Title: Library-matched small molecules in human stool during a baseline period of normal sleep

Stool was collected from human adults during a baseline period of normal sleep, as part of a study on sleep. Extracts were analysed by untargeted reverse-phase LC-MS/MS in positive ion mode. Compounds were named by matching fragmentation spectra to reference libraries, so only a small share of the metabolites present receive a name.

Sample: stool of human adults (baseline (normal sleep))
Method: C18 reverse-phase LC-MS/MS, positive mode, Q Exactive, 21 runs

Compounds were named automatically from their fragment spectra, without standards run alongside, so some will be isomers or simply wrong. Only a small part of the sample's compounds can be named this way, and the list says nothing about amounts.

Syringic acid: identified in 17 of 21 runs; Lithocholic acid: identified in 13 of 21 runs; Tetrahydroharman-3-carboxylic acid: identified in 9 of 21 runs; Pantothenic acid: identified in 5 of 21 runs; N,N'-Diacetylcadaverine: identified in 4 of 21 runs; Piperine: identified in 4 of 21 runs; Thymine: identified in 3 of 21 runs; 12-Ketolithocholic acid: identified in 2 of 21 runs; Enterolactone: identified in 2 of 21 runs; N1-Acetylspermidine: identified in 2 of 21 runs; Riboflavin: identified in 2 of 21 runs; Tomatidine: identified in 2 of 21 runs.

Many of the named compounds come from the diet or from plant foods, including syringic acid, piperine (from black pepper), tomatidine (from tomato) and the lignan-derived enterolactone, which gut bacteria produce. Lithocholic acid and 12-ketolithocholic acid are secondary bile acids formed by bacterial modification of primary bile acids in the gut. These names rest on spectral library matches rather than authentic standards, so individual identifications should be treated as tentative.